**Mus musculus Ltbp4 Latent-transforming growth factor beta-binding protein 4**

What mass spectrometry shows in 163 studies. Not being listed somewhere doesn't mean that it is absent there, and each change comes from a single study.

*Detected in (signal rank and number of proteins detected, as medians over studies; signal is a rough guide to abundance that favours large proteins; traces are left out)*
aortic root | no. 110 of 2400 (1 study)
aorta | no. 120 of 2800 (6 studies, 64 to 670)
thoracic aorta | no. 160 of 4400 (2 studies, 66 to 250)
middle cerebral artery | no. 91 of 1100 (1 study)
aortic arch | no. 150 of 1700 (3 studies, 29 to 500)
superior mesenteric artery | no. 270 of 2400 (1 study)
cardiac outflow tract | no. 490 of 6200 (1 study)
cerebrospinal fluid | no. 290 of 1500 (6 studies, 240 to 450)
carotid artery | no. 130 of 300 (1 study)
ascites | no. 300 of 1500 (2 studies, 240 to 360)
small mesenteric artery | no. 280 of 1100 (1 study)
cecal submucosal edema | no. 400 of 2100 (1 study)
colon (Mus musculus with Citrobacter rodentium) | no. 710 of 4700 (1 study)
amniotic fluid | no. 240 of 530 (1 study)
circle of Willis | no. 710 of 4000 (1 study)
paw skin | no. 960 of 6900 (2 studies, 820 to 1100)
tendon | no. 560 of 2300 (1 study)
distal colon | no. 910 of 6000 (1 study)
diaphragm | no. 960 of 6100 (1 study)
lung fibroblasts | no. 1000 of 7100 (1 study)
ileum | no. 970 of 6100 (1 study)
right atrium | no. 990 of 5500 (2 studies, 960 to 1000)
proximal colon | no. 1200 of 5900 (1 study)
sciatic nerve | no. 1400 of 6400 (5 studies, 830 to 1600)
epididymal white adipose tissue | no. 1400 of 6200 (3 studies, 790 to 1800)
left atrium | no. 1300 of 5300 (2 studies, 1300 to 1400)
visceral adipose tissue | no. 1500 of 6300 (2 studies, 910 to 2200)
back skin dermis | no. 840 of 1900 (1 study)
lung | no. 1500 of 5700 (16 studies, middle half 800 to 2800)
ear dermis | no. 890 of 2000 (1 study)
skeletal muscle | no. 1500 of 5200 (4 studies, 1200 to 2800)
small intestine | no. 1600 of 6000 (2 studies, 1300 to 2000)
skin | no. 1600 of 5400 (2 studies, 1400 to 1700)
colon | no. 1500 of 4800 (7 studies, 1100 to 3200)
heart left ventricle | no. 1500 of 4700 (2 studies, 920 to 2100)
stomach | no. 2000 of 7700 (3 studies, 930 to 2200)
cerebral microvessels | no. 1100 of 2300 (1 study)
jejunum | no. 2000 of 7600 (2 studies, 2000 to 2100)
intestine | no. 2100 of 7600 (3 studies, 840 to 2900)
urine | no. 820 of 1200 (2 studies, 270 to 1400)
heart | no. 1600 of 4500 (18 studies, middle half 1200 to 2100)
cecum | no. 1600 of 4200 (1 study)
ovary | no. 2100 of 6900 (2 studies, 1800 to 2400)
large intestine | no. 2300 of 7300 (1 study)
left ventricle | no. 1900 of 4900 (3 studies, 1800 to 2800)
soleus muscle | no. 1900 of 4800 (5 studies, 1200 to 2800)
right ventricle | no. 2000 of 4900 (3 studies, 1800 to 2600)
subcutaneous adipose tissue | no. 2200 of 6200 (2 studies, 2100 to 2300)
gonadal adipose tissue | no. 2300 of 6400 (1 study)
lung tumor | no. 2100 of 5000 (2 studies, 1500 to 2600)
blood myeloid cells | no. 2400 of 6000 (1 study)
glomerulus | no. 2700 of 7200 (2 studies, 2400 to 3000)
brown adipose tissue | no. 2700 of 7000 (2 studies, 2600 to 2800)
skin fibroblasts | no. 2400 of 5400 (1 study)
testis | no. 2900 of 7800 (4 studies, 250 to 4200)
nucleus pulposus | no. 2200 of 4300 (1 study)
pancreatic ductal adenocarcinoma xenograft (Homo sapiens with Mus musculus) | no. 1800 of 2800 (1 study)
dorsal root ganglion | no. 3000 of 7900 (3 studies, 2500 to 3700)
subcutaneous white adipose tissue | no. 2900 of 7100 (2 studies, 2600 to 3200)
muscle | no. 2100 of 3500 (1 study)
liver endothelial cells | no. 2200 of 4100 (1 study)
adipose tissue | no. 3000 of 6500 (1 study)
forepaw | no. 2300 of 3500 (1 study)
liver sinusoidal endothelial cells | no. 3200 of 6500 (1 study)
kidney | no. 3400 of 7000 (4 studies, 2400 to 4300)
spleen | no. 3700 of 8100 (7 studies, 1400 to 5500)
Neuro-2a cells | no. 3800 of 7200 (2 studies, 3400 to 4100)
liver | no. 4000 of 6500 (8 studies, middle half 3500 to 5000)
neuroblastoma tumor | no. 4900 of 8200 (2 studies, 4300 to 5600)
cerebral cortex | no. 5300 of 8600 (1 study)
brain | no. 5400 of 8300 (1 study)
glomeruli | no. 5900 of 9700 (1 study)
mammary xenograft tumor (Homo sapiens with Mus musculus) | no. 5600 of 8100 (1 study)

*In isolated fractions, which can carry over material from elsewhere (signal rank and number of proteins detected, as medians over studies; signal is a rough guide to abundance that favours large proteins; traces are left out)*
prostate organoids, culture medium | no. 47 of 310 (1 study)
3T3-J2 fibroblasts, culture medium | no. 110 of 1100 (1 study)
pancreatic cancer cells, culture medium | no. 180 of 2800 (1 study)
MC38 cells, culture medium | no. 160 of 1800 (1 study)
tail tendon, high salt/SDS extract | no. 240 of 1100 (1 study)
prostate dorsolateral lobe, extracellular matrix | no. 320 of 1200 (1 study)
liver, extracellular matrix | no. 540 of 2800 (1 study)
tail tendon, soluble fraction | no. 520 of 2600 (1 study)
lung, extracellular vesicles | no. 580 of 2600 (1 study)
lung, nuclear extract | no. 1200 of 7400 (1 study)
bone marrow neutrophils, neutrophil extracellular traps (Mus musculus with SFTS virus) | no. 980 of 4200 (1 study)
cancer-associated fibroblasts, culture medium | no. 890 of 3400 (1 study)
heart left ventricle, soluble fraction | no. 1200 of 5500 (1 study)

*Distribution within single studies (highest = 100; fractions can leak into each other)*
right atrium 100, left atrium 85, left ventricle 44, right ventricle 37
small intestine 100, heart 100, stomach 93, large intestine 82, down to spleen 25
paw skin 100, sciatic nerve 79, dorsal root ganglion 37
fractions of 4T1 cells: 2800 g pellet 100, motile vesicles 45, small extracellular vesicles 31, large extracellular vesicles 20, down to blebbisomes 15

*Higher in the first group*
interscapular brown adipose tissue of mice; high-fat diet vs normal chow diet: 2.5x (n=4)
distal colon of mice; treated vs untreated: 1.7x (n=8)
mouse EPP2 pancreatic cancer cells with doxycycline-induced Cas9; Ctu1 knockout vs control, both with 50 nM rapamycin: 2x (n=5)
mouse EPP2 pancreatic cancer cells with doxycycline-induced Cas9; Elp3 knockout vs control, both with 50 nM rapamycin: 2.3x (n=5)
mouse EPP2 pancreatic cancer cells with doxycycline-induced Cas9; 50 nM rapamycin (40 h) vs DMSO in Ctu1 knockout cells: 1.7x (n=5)
mouse EPP2 pancreatic cancer cells with doxycycline-induced Cas9; 50 nM rapamycin (40 h) vs DMSO in Elp3 knockout cells: 1.9x (n=5)
hearts of 26-day-old Bud23 fl/fl mice; Bud23 knockout (Mck-Cre) vs Cre-negative littermate control: 2.8x (n=3)
heart tissue of mice; heterozygous Chchd10 mutant knock-in vs wild type: 2.3x (n=4)
heart tissue of mice; Barth syndrome model vs wild type, both given solvent: 7.3x (n=3)
hearts of mice; AAV wild-type Rbm20 vs PBS, in wild-type mice: 2.4x (n=4)
hearts of mice; Rbm20-R636Q homozygous (DCM) vs wild type, both given PBS: 1.5x (n=4)
mouse Hepa1-6 hepatoma cells; 6-AN/Cys@ZIF-8 (24 h) vs untreated: quantified only in 6-AN/Cys@ZIF-8 (n=4)
livers of adult female mice after 24 h fasting; hepatocyte Tsc1 knockout with RagA GTP vs wild type: 1.6x (n=4)
quiescent primary lung fibroblasts from mice, grown to confluence in culture; 32 °C vs 37 °C, both in 350 mOsm/l medium: 1.6x (n=2)
right ventricle of mice; Pkp2 conditional knockout vs control: 1.3x (n=5)
tail tendon of 18-week-old female C57BL/6J mice, high-salt and SDS extract fraction; oim/oim vs wild type, C57BL/6J background: 2.2x (n=3)
24 h urine collections from adult LRP2(fl/fl);apoE-Cre mice; proximal tubule megalin deletion vs Cre-negative control, before cardiac arrest and CPR: 4x (n=2)

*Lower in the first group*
aorta arch of adult male Ldlr-/- mice; high-fat diet vs normal chow diet: 1.7x (n=5)
aorta segments of adult male Apoe-/- mice; angiotensin II infusion vs saline: 2.7x (n=48)
aorta segments of adult male Ldlr-/- mice; angiotensin II infusion vs saline: 2.6x (n=48)
aorta of Ldlr-deficient mice; high-fat diet vs regular chow diet, 6 months: 1.7x (n=4)
carotid artery and aortic vessel segments of ApoE-/- C57BL/6J mice on a high-fat diet after tandem stenosis surgery; unstable plaque vs healthy plaque-free artery: 1.6x (n=8)
epididymal visceral white adipose tissue of mice; 4 weeks high-fat diet then 4 weeks chow vs 8 weeks regular chow: 2.2x (n=5)
medium conditioned for 24 h by gonadal white adipose tissue adipocytes from high-fat-diet-fed mice; medium from Atg7 knockout adipocytes vs medium from wild type adipocytes, both on high-fat diet: 2.9x (n=4)
intestinal epithelial cells isolated from the colon of mice; wild-type Citrobacter rodentium infection vs uninfected: 1.4x (n=2)
kidney of C57BL/6J mice; 4 weeks vs 1 week of age: 3x (n=10)
liver of mice; high-fat diet vs normal chow diet: 2.3x (n=8)
conditioned medium of cultured pancreatic cancer cells derived from KPCP mouse tumors; BB94 vs DMSO: 1.6x (n=3)
primary hepatocytes isolated from liver of adult male C57BL/6NTac mice and 2D-cultured vs liver of adult male C57BL/6NTac mice; 24 h 2D culture of primary hepatocytes vs whole liver: quantified only in Liver (n=8)
back skin of adult mice; imiquimod with vehicle gel vs vehicle gel only: 2.1x (n=6)
spleen of C57BL/6J mice; 4 weeks vs 1 week of age: 2.9x (n=10)
spleen of C57BL/6J mice; 8 weeks vs 4 weeks of age: 1.7x (n=10)

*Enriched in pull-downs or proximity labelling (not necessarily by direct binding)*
biotinylated proteins captured from hippocampal CA1 pyramidal neurons of mice; PSD95 intrabody-TurboID vs control TurboID, wild-type mice, 1 month: 2.4x (n=4)
biotinylated proteins captured from hippocampal CA1 of mice; PSD95-TurboID in stratum oriens vs control TurboID: 2.7x (n=4)
biotinylated proteins captured from hippocampal CA1 pyramidal neurons of mice; Homer1 intrabody-TurboID vs control TurboID: 7.5x (n=4)
pull-downs with biotinylated peptides from sciatic nerve axoplasm of mice; R3 peptide pull-down vs A3 control peptide pull-down: quantified only in R3 peptide (n=3)

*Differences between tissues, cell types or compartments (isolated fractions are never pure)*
extracellular vesicles from mouse 4T1 breast cancer cells; MoVes vs small EVs: 1.6x higher (n=3)
extracellular vesicles from mouse 4T1 breast cancer cells; MoVes vs large EVs: 2x higher (n=3)
Mus musculus; brain capillary fraction vs whole brain lysate: 6.5x higher (n=4)
Mus musculus; distal vs proximal colon epithelium: 1.7x higher (n=4)
Mus musculus; dorsal spinal cord vs dorsal root ganglia: quantified only in DRG (n=6)
heart tissue of mice; left atrium vs left ventricle: 2x higher (n=3)
Mus musculus nuclear extract; lung vs liver, ZT7: 9x higher (n=3)
heart tissue of mice; right atrium vs right ventricle: 2.7x higher (n=3)

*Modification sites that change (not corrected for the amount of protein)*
S1556 phosphorylation (E9QPS5): quiescent primary lung fibroblasts from mice, grown to confluence in culture; 32 °C vs 37 °C, both in 350 mOsm/l medium: 1.6x higher (n=2)
S1557 phosphorylation (E9QPS5): quiescent primary lung fibroblasts from mice, grown to confluence in culture; 450 mOsm/l medium vs 350 mOsm/l control, both at 37 °C: 1.6x lower (n=2)
S1557 phosphorylation (E9QPS5): quiescent primary lung fibroblasts from mice, grown to confluence in culture; 32 °C vs 37 °C, both in 350 mOsm/l medium: 1.8x higher (n=2)